**A0A0R0I5G1 – valine--tRNA ligase in Glycine max**

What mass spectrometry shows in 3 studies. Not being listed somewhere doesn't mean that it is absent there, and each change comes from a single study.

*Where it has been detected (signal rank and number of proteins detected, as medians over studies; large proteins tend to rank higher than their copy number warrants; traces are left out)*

- leaf | #1300 of 7200 (1 study)
- alternative protein food | #1300 of 4300 (1 study)
- seed | #1300 of 3500 (1 study)